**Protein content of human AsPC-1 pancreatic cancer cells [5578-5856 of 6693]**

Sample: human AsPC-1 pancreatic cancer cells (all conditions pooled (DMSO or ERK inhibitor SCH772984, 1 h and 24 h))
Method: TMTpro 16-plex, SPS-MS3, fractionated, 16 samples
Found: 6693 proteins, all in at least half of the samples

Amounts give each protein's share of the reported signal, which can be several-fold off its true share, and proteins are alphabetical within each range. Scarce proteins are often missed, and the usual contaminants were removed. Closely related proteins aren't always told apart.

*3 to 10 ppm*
ABHD5
ABT1
ACOT11
ACVR1
ACVR2A
ACYP2
ADAM15
ADAM8
ADAT2
AKAP10
AKR1D1
AMDHD2
ANKRD11
AP5S1
ARHGAP10
ARHGAP32
ARID4A
ARL5B
ATP11A
ATXN1L
B3GNTL1
B4GALT7
BAP1
BLOC1S3
BNIP2
BORCS6
BRD3
BRD9
BTBD1
C1orf174
C1orf198
C1orf226
C1orf53
C5orf22
C6orf136
CAMKK2
CARD19
CCDC174
CCNY
CEP152
CETN3
CFLAR
CHKB
CHML
CHRAC1
CIAO2B
CLCN7
CLK3
CLSTN1
CNOT6L
COX16
CPLX1
CRACDL
CREG1
CTBS
CTNNBIP1
CTSL
CYTH2
DAB2
DDHD2
DDX11
DENND3
DESI2
DHDDS
DMAC2
DPH2
DTWD2
DUS2
DYNC2LI1
ENGASE
EPDR1
EPHB4
ERCC1
ERCC4
ESPL1
EVI2B
EYA3
FAM133B/FAM133A
FAM83G
FAM89B
FANCG
FARP2
FBH1
FBRS
FBXO21
FBXO28
FCSK
FHIP2B
FLVCR1
FPGS
FSAF1
GDF15
GEMIN6
GINS1
GMFG
GNPTG
GPR39
GPRC5C
HOXA13
HPS6
HTRA1
IFI30
IFT43
IGF1R
INPP5B
JPH1
KANSL3
KCT2
KDELR3
KDM6A
KHDC4
KHNYN
KIFC3
KLF16
KLHL11
KLHL7
KTI12
LDLRAP1
LEPROT
LIPH
LIX1L
LRP10
LTBR
LTV1
LYRM2
MAD2L1BP
MAFG
MARF1
MARVELD2
MAST2
MBD3
MEN1
MID1IP1
MIER3
MIGA1
MLYCD
MMS22L
MOB2
MOSPD1
MRPL10
MRPL35
MRPS18C
MTFMT
MTFP1
MXRA5
MYZAP
NAGLU
NCR3LG1
NDFIP1
NKTR
NME6
NPRL3
NR2C1
NR2F2
NSMCE1
NUFIP1
ORC6
P4HTM
PAIP2
PAN2
PAPOLG
PCGF3
PEAK1
PEX26
PHF19
PIKFYVE
PKP4
PLA2G15
PMS1
POGK
POLD4
POLR1H
POMK
PPARG
PPP1R37
PPP3CB
PPT2
PRKAB2
PRKAG2
PRUNE1
PTEN
PTPN18
PTPRG
PTPRJ
PXMP2
RAB28
RAB6B
RANBP10
RANBP6
RBFOX2/RBFOX1/RBFOX3
RBM15B
RECQL4
RESF1
RHOD
RIPOR3
RNF123
RNPC3
RPF1
RPP25L
RPS6KB2
RPUSD4
RRAGA/RRAGB
RTEL1
RUFY3
SARAF
SECISBP2L
SESN2
SETD1A
SETX
SFT2D2
SGPP1
SH3D19
SH3RF1
SHROOM2
SHROOM3
SLBP
SLC12A6
SLC17A5
SLC35F6
SLC52A2
SLC9A6
SLC9A7
SLCO3A1
SMAD5
SNCB
SNX13
SP140L
SPTY2D1
ST7
STK11IP
STX10
SVBP
SYS1
TADA3
TAF2
TANGO2
TASOR2
THSD4
TK2
TMED3
TMEM141
TMEM248
TMEM54
TMEM9B
TPD52L1
TPRG1L
TPRN
TRAPPC14
TRIAP1
TRIM11
TRIM2
TRIM31
TRIM36
TRMT13
TRNAU1AP
TXNL4B
UBE2W
UBOX5
UBP1
USP12
USP22
USP33
USP48
VHL
VPS72
VWA3B
WDFY3
XAF1
XPNPEP3
YEATS2
ZCRB1
ZDHHC20
ZKSCAN1
ZNF277
ZNF384
ZNF428
ZNF593
ZNRF2
ZRSR2/ZRSR2P1